Cytochrome b (MT-CYB) in Homo sapiens [P00156]

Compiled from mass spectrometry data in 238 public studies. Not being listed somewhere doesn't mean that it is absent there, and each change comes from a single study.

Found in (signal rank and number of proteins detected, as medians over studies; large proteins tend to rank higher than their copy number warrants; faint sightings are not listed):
- myocardium	rank 220 of 2800 (1 study)
- type 2 skeletal muscle fibers	rank 190 of 1900 (1 study)
- type 1 skeletal muscle fibers	rank 190 of 1900 (1 study)
- heart	rank 420 of 4300 (2 studies, 250 to 600)
- soleus muscle	rank 450 of 4700 (2 studies, 280 to 620)
- skeletal muscle fibers	rank 370 of 2200 (5 studies, 170 to 710)
- temporal artery	rank 540 of 4200 (1 study)
- right atrial appendage	rank 570 of 3900 (1 study)
- liver sinusoidal endothelial cells	rank 940 of 6800 (1 study)
- skeletal muscle	rank 600 of 2600 (12 studies, middle half 410 to 730)
- occipital artery	rank 770 of 4200 (1 study)
- glioma stem cells	rank 1100 of 7000 (1 study)
- PSN1 cells	rank 1300 of 8900 (1 study)
- left ventricle	rank 1100 of 5300 (4 studies, 430 to 1500)
- heart left ventricle	rank 1600 of 6800 (2 studies, 800 to 2300)
- fibroblasts	rank 1400 of 4700 (2 studies)
- amniotic fluid cells	rank 1100 of 2700 (1 study)
- patient-derived tumoroids	rank 1700 of 6600 (1 study)
- hepatic stellate cells	rank 1700 of 6400 (1 study)
- thoracic aorta	rank 1700 of 6800 (1 study)
- iPSC-derived cardiomyocytes	rank 1700 of 6000 (3 studies, 1500 to 2900)
- liver	rank 1600 of 4900 (11 studies, middle half 1100 to 2100)
- iPSC-derived microglia	rank 1600 of 5000 (2 studies, 900 to 2300)
- colon goblet cells	rank 1800 of 6800 (1 study)
- neutrophils	rank 1600 of 5000 (1 study)
- LGG275 astrocytoma cells	rank 1700 of 5300 (1 study)
- sperm	rank 1700 of 5000 (4 studies, 1300 to 3400)
- CD4+ T cells	rank 2100 of 7700 (1 study)
- cultured adipocytes	rank 1900 of 6000 (1 study)
- kidney	rank 1200 of 2600 (4 studies, 670 to 2500)
- CD8+ T cells	rank 1300 of 2900 (1 study)
- U-87 MG cells	rank 2100 of 7400 (1 study)
- brainstem	rank 1600 of 4000 (1 study)
- temporal cortex	rank 1800 of 5300 (1 study)
- iPSC-derived cardiac cells	rank 2100 of 6800 (1 study)
- KM12 cells	rank 2000 of 6700 (1 study)
- adrenal gland	rank 2100 of 6900 (2 studies, 1300 to 2800)
- skin tumor	rank 2100 of 6500 (1 study)
- MFM223 and MDA-MB-231 cells	rank 2200 of 6900 (1 study)
- hepatocytes	rank 1700 of 4100 (5 studies, 460 to 2300)
- hepatocyte spheroids	rank 1600 of 3400 (2 studies, 1000 to 2200)
- cultured cancer cells	rank 2500 of 8300 (1 study)
- olfactory bulb	rank 1600 of 3300 (1 study)
- IMR-90 cells	rank 2400 of 7500 (1 study)
- SW1463 cells	rank 2600 of 8600 (1 study)
- cerebellum	rank 1700 of 3700 (1 study)
- kidney cortex	rank 1900 of 4600 (2 studies, 1200 to 2700)
- HEK293A cells	rank 1900 of 4400 (1 study)
- LNCaP cells	rank 2300 of 6300 (2 studies, 2000 to 2600)
- HepG2 cells	rank 2600 of 7800 (9 studies, middle half 2400 to 2900)
- pancreas	rank 2300 of 6200 (1 study)
- blastocyst	rank 2200 of 5800 (1 study)
- glioblastoma	rank 2700 of 8300 (2 studies, 2300 to 3100)
- Capan-2 cells	rank 2100 of 4900 (1 study)
- MIA PaCa-2 cells	rank 2500 of 6800 (3 studies, 1900 to 3200)
- LUHMES cells	rank 2100 of 4700 (2 studies, 1800 to 2400)
- GAMG cells	rank 2600 of 7400 (1 study)
- PC-3 cells	rank 2600 of 6900 (3 studies, 2500 to 2700)
- Huh7 cells	rank 2600 of 7200 (3 studies, 2500 to 3900)
- Calu-3 cells (Homo sapiens with Severe acute respiratory syndrome coronavirus 2)	rank 2400 of 5800 (2 studies)
- AC16 cells	rank 2500 of 6500 (2 studies, 2200 to 2900)
- LS174T cells	rank 2500 of 6000 (1 study)
- HPAF-II cells	rank 2300 of 4900 (1 study)
- leukemic stem/progenitor cells	rank 2900 of 7800 (1 study)
- craniopharyngioma	rank 2000 of 3600 (1 study)
- HaCaT cells	rank 3100 of 8400 (3 studies, 1200 to 4800)
- anterior lens capsule	rank 2500 of 5500 (1 study)
- iPSC-derived myoblasts	rank 2600 of 5700 (1 study)
- A673 cells	rank 2700 of 6300 (1 study)
- HCT-15 cells	rank 2600 of 5400 (1 study)
- liver metastasis	rank 2900 of 7000 (1 study)
- CD8+ T cell clones	rank 1900 of 2800 (1 study)
- ovarian tumor	rank 3300 of 8900 (1 study)
- mobilized peripheral blood CD34+ cells	rank 3200 of 8300 (1 study)
- DLD-1 cells	rank 3400 of 9300 (2 studies, 2700 to 4100)
- A549-ACE2 cells	rank 2800 of 6300 (1 study)
- A549-ACE2 cells (Homo sapiens with Severe acute respiratory syndrome coronavirus 2)	rank 2900 of 6300 (1 study)
- metastatic pancreatic ductal adenocarcinoma tumor	rank 3000 of 7000 (1 study)
- transplanted colon organoids	rank 2500 of 4700 (1 study)
- iPSC-derived neurons	rank 3200 of 7600 (2 studies, 2700 to 3700)
- urinary bladder	rank 2500 of 4600 (1 study)
- HL-60 cells	rank 2800 of 5700 (1 study)
- T-REx-293 cells	rank 3500 of 8900 (1 study)
- ME-1 cells	rank 2800 of 5800 (1 study)
- HPNE cells	rank 2600 of 4900 (1 study)
- colorectal adenoma	rank 3000 of 6300 (2 studies, 2400 to 3500)
- DU145 cells	rank 3000 of 6200 (2 studies, 2500 to 3500)
- esophagus	rank 2900 of 5900 (2 studies, 1900 to 4000)
- RPE-1 cells	rank 2600 of 4600 (1 study)
- A549 cells	rank 3500 of 8200 (6 studies, 1600 to 4600)
- HT-29 cells	rank 3700 of 9400 (2 studies, 3000 to 4400)
- hepatocyte-like cells	rank 2200 of 3300 (1 study)
- MCF7 cells	rank 3400 of 7400 (6 studies, 2200 to 5000)
- BLM cells	rank 3500 of 7700 (1 study)
- pancreatic duct-like organoids	rank 2600 of 4200 (1 study)
- trophectoderm-like cells	rank 3700 of 8600 (1 study)
- skin	rank 2900 of 5200 (1 study)
- MEG-01 cells	rank 3500 of 7400 (1 study)
- HEK293 cells	rank 3500 of 7200 (9 studies, middle half 2700 to 4100)
- liver spheroids	rank 3200 of 5900 (1 study)
- OV231 cells	rank 3500 of 7200 (1 study)
- HCT116 cells	rank 3400 of 6600 (8 studies, middle half 2800 to 3900)
- MV4-11 cells	rank 3600 of 7700 (2 studies, 3100 to 4200)
- myotubes	rank 2900 of 4800 (1 study)
- MDA-MB-231 cells	rank 2900 of 4700 (4 studies, 2200 to 4100)
- MM1 cells	rank 3400 of 6400 (2 studies, 3100 to 3700)
- SW480 cells	rank 3900 of 8500 (3 studies, 1500 to 5600)
- A549 cells (Homo sapiens with Influenza A virus)	rank 3600 of 7300 (2 studies, 3600 to 3700)
- iPSC-derived cortical neurons	rank 2900 of 4600 (1 study)
- colon organoids	rank 3700 of 7500 (1 study)
- Jurkat cells	rank 3900 of 8000 (2 studies, 3100 to 4600)
- EOL-1 cells	rank 3300 of 5900 (1 study)
- OVCAR-3 cells	rank 3800 of 7300 (1 study)
- induced pluripotent stem cells	rank 4200 of 8700 (2 studies, 3300 to 5000)
- A549 cells (Homo sapiens with Influenza B virus)	rank 3300 of 5300 (1 study)
- PEO1 cells	rank 3600 of 6300 (1 study)
- A375 cells	rank 4100 of 8000 (2 studies, 2900 to 5200)
- peripheral blood leukemia cells	rank 3500 of 5800 (1 study)
- SK-MEL-2 cells	rank 4200 of 8000 (1 study)
- enteroids	rank 3700 of 6300 (1 study)
- exocrine pancreas parenchyma	rank 3600 of 5900 (1 study)
- U251 cells	rank 3400 of 5200 (1 study)
- SaOS-2 cells	rank 3900 of 7000 (1 study)
- NCI-H2030 cells	rank 3700 of 6200 (1 study)
- U2OS cells	rank 4400 of 8700 (3 studies, 2900 to 6300)
- iPSC-derived dopaminergic neurons	rank 4500 of 8800 (1 study)
- pancreatic tumor	rank 4200 of 7600 (1 study)
- SD-1 cells	rank 3700 of 5700 (1 study)
- prostate cancer cells	rank 4500 of 8400 (2 studies, 4400 to 4700)
- induced neurons	rank 4600 of 8700 (2 studies, 3100 to 6200)
- iPSC-derived macrophages	rank 4800 of 9100 (1 study)
- LPS141 cells	rank 4600 of 8200 (1 study)
- MCF10A cells	rank 4800 of 8300 (2 studies, 4300 to 5300)
- LS1034 cells	rank 4700 of 7900 (1 study)
- SK-MEL-147 cells	rank 4700 of 8000 (1 study)
- AsPC-1 cells	rank 4400 of 6700 (1 study)
- NCI-H1975 cells	rank 4700 of 7900 (1 study)
- A431 cells	rank 4800 of 8000 (2 studies, 4600 to 5100)
- BT-549 cells	rank 4900 of 7500 (1 study)
- cholangiocytes	rank 5000 of 7500 (1 study)
- HT-1080 cells	rank 5700 of 8200 (1 study)
- HEK293T cells	rank 5800 of 8500 (4 studies, 1700 to 6000)

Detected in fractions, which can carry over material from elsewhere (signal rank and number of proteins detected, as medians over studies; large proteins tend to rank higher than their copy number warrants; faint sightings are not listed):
- P493-6 cells, membranes	rank 190 of 2700 (1 study)
- U2OS cells, mitochondrial membranes	rank 360 of 3600 (1 study)
- U2OS cells, mitochondria-enriched membranes	rank 480 of 3900 (1 study)
- HEK293T cells, mitochondria	rank 460 of 2900 (1 study)
- induced pluripotent stem cells, mitochondria-enriched membranes	rank 550 of 3300 (1 study)
- cerebral cortex, sarkosyl-insoluble fraction	rank 480 of 1800 (1 study)
- HEK293 cells, mitochondria	rank 1100 of 7000 (2 studies, 810 to 1400)
- lung adenocarcinoma cell lines, membranes	rank 620 of 2200 (1 study)
- IMR-90 cells, soluble fraction	rank 1300 of 7100 (1 study)

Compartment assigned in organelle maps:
- mitochondrion	U2OS cells, NCI-H1975 cells, NCI-H2009 cells, MRC-5 cells, fibroblasts, liver, SGBS adipocytes, A549 cells

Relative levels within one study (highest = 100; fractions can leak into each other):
- hepatocytes 100, Kupffer cells 31, liver sinusoidal endothelial cells 20, hepatic stellate cells 4
- HL-60 cells 100, ME-1 cells 98, ML-2 cells 94, EOL-1 cells 67, down to UT-7 cells 11
- adipocytes 100, stromal vascular fraction 59, white adipose tissue 44
- BLM cells 100, NCI-H2030 cells 90, MCF7 cells 82, SK-MEL-2 cells 72, down to Jurkat cells 33
- fractions of MDA-MB-231 cells: motile vesicles 100, large extracellular vesicles 98, blebbisomes 54, small extracellular vesicles 1

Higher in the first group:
- human ASC/TERT1 adipose-derived mesenchymal stem cells carrying an empty vector | osteogenic induction for 14 days vs growth medium (day 0), mock control cells | quantified only in mock day 14 (n=3)
- human bone marrow-derived mesenchymal stromal cells expanded in culture | adipogenic differentiation (14 days) vs undifferentiated | 2.4x (n=5)
- human neural stem cells differentiated in culture for 14 days vs human neural stem cells in culture | 14 days of differentiation (PBS) vs undifferentiated | quantified only in PBS (n=3)
- adipocytes differentiated in culture from stromal vascular fraction cells of human subcutaneous adipose tissue | rosiglitazone vs solvent control | 2.5x (n=7)
- human HCT116 cells with auxin-inducible degron-tagged UPF1 | auxin-induced UPF1 depletion (24 h) vs DMSO | 1.5x (n=4)
- human HEK293 cells | AOX expression in COX6B1 knockout vs COX6B1 knockout | 1.6x (n=3)
- human HEK293T cells | CerS6-Flag transfection vs empty vector | 1.9x (n=4)
- human HEK293T cells | ATP5PD knockout vs wild type | 1.5x (n=3)
- NP-40-insoluble fraction of human IMR90 lung fibroblasts | replicative senescent vs proliferative, both ATP-supplemented | 2.9x (n=4)
- H9 human embryonic stem cells differentiating into induced neurons by NGN2 induction | day 4 vs day 0 of neuronal differentiation | 1.5x (n=2)
- H9 human embryonic stem cells differentiating into induced neurons by NGN2 induction | day 6 vs day 0 of neuronal differentiation | 1.7x (n=2)
- H9 human embryonic stem cells differentiating into induced neurons by NGN2 induction | day 8 vs day 0 of neuronal differentiation | 1.5x (n=2)
- H9 human embryonic stem cells differentiating into induced neurons by NGN2 induction | day 10 vs day 0 of neuronal differentiation | 1.6x (n=2)
- H9 human embryonic stem cells differentiating into induced neurons by NGN2 induction | day 12 vs day 0 of neuronal differentiation | 1.6x (n=2)
- human iPSC-derived cells carrying doxycycline-inducible NGN2, cultured feeder-free | day 7 of neuronal induction vs undifferentiated iPSCs | quantified only in Day 7 neurons (n=3)
- human iPSC-derived cells carrying doxycycline-inducible NGN2, cultured feeder-free | day 14 of neuronal induction vs undifferentiated iPSCs | quantified only in Day 14 neurons (n=3)
- human induced pluripotent stem cells 201B7 vs human dermal fibroblasts HDF1388 in culture | iPSC 201B7 vs parental dermal fibroblasts | 1.5x (n=3)
- immortalized human KM155C25 skeletal muscle satellite cells | differentiation day 3 (72 h) vs proliferating myoblasts (day -1) | 1.4x (n=3)
- immortalized human KM155C25 skeletal muscle satellite cells | differentiation day 4 (96 h) vs proliferating myoblasts (day -1) | 1.5x (n=3)
- primary human myotubes differentiated in culture from skeletal muscle myoblasts in serum-free medium | day 10 vs day 1 of differentiation, with IGF1 | 1.9x (n=4)
- in vitro differentiated human SGBS adipocytes | 10 µM TBBPA vs DMSO (8 days) | 1.7x (n=4)
- in vitro differentiated human SGBS adipocytes | 10 µM TCBPS vs DMSO (8 days) | 1.7x (n=4)
- human SH-SY5Y neuroblastoma cells | differentiated vs undifferentiated, wild type | 5.5x (n=3)
- vastus lateralis skeletal muscle of adult women | long-term endurance training vs untrained, in women | 1.4x (n=8)
- human SW1222 colorectal cancer cells | hypoxia vs normoxia, both at pH 7.4 | 3.9x (n=3)
- PMA-differentiated human THP-1 macrophages vs human THP-1 cells | PMA-differentiated M0 macrophages vs undifferentiated THP-1 monocytes | quantified only in M0 (n=3)
- human UM-Chor1 chordoma cells expressing Cas9 | TBXT-inhibiting DARPin D4 vs control DARPin E3_5, both with non-targeting sgRNA | 1.6x (n=3)

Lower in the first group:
- patient-derived GNS166 glioma stem cells cultured as adherent neural stem cell cultures | 5 µM FRB44 vs untreated | 1.6x (n=4)
- human HEK293 cells | COX6B1 knockout vs wild type | 1.9x (n=3)
- human HEK293 cells | ATP5F1B knockout vs wild type | 1.6x (n=3)
- immature hepatocytes (day 16 of differentiation) derived from human embryonic stem cells | HNF4A DNA-binding domain deletion vs wild type, at day 16 | 3.6x (n=4)
- proliferative early-passage human IMR90 lung fibroblasts | hydrogen peroxide (2 h, lysed 24 h later) vs untreated | 1.7x (n=3)
- human induced pluripotent stem cells differentiated into keratinocytes in culture | passage 0 vs day 17 of differentiation | 1.6x (n=5)
- human LNCaP prostate cancer cells vs human RWPE-1 benign prostate epithelial cells | LNCaP prostate cancer cells vs benign RWPE-1 cells, both in MEM | 1.6x (n=3)
- membrane proteins from human lung adenocarcinoma cell lines | CL1-5 cell line vs CL1-0 cell line | 3x (n=3)
- human U251 glioblastoma cells under continuous temozolomide treatment | temozolomide for 6 days vs untreated | 2.9x (n=5)
- human U251 glioblastoma cells under continuous temozolomide treatment | temozolomide for 10 days vs untreated | 2.7x (n=5)
- human U251 glioblastoma cells under continuous temozolomide treatment | temozolomide for 13 days vs untreated | 2.2x (n=5)
- human U251 glioblastoma cells under continuous temozolomide treatment | temozolomide for 21 days vs untreated | 2x (n=5)

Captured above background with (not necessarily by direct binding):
- antibody-guided proximity-labeling pull-downs from human HEK293T cells | anti-SSBP1 antibody vs control IgG | quantified only in SSBP1 antibody (n=3)
- streptavidin pull-downs of biotinylated proteins from human HEK293 T-REx cells expressing miniTurboID-V5 | PRICKLE2 miniTurboID vs miniTurboID alone | 3.1x (n=5)
- streptavidin pull-downs from human cells with doxycycline-induced NRAS Q61R expression after 14 days of senescence induction | 673A-Ald probe pull-down vs DMSO no-probe control | quantified only in 673A-Ald probe (n=4)

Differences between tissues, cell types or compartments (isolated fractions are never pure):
- Homo sapiens | primary adipocytes vs stromal vascular fraction | 1.7x higher (n=7)
- extracellular vesicles isolated by density gradient from postmortem brain tissue of individuals with Alzheimer's disease | density fraction 7 (mitochondria-enriched EVs) vs fraction 4 (endo-lysosomal-enriched EVs) | 5.4x higher (n=8)
- cortical brain tissue of healthy adult humans | isolated cerebral vessels vs bulk cortical tissue | 3.8x higher (n=4)
- Homo sapiens | hepatic stellate cells vs hepatocytes | 18x lower (n=3)
- Homo sapiens | liver sinusoidal endothelial cells vs hepatocytes | 4.9x lower (n=3)
- extracellular vesicles from human MDA-MB-231 breast cancer cells | MoVes vs small EVs | 270x higher (n=3)
- human neural stem cells | nucleus vs cytosol | 2x higher (n=4)
- Homo sapiens | ductal organoids vs exocrine tissue | 2.4x lower (n=2)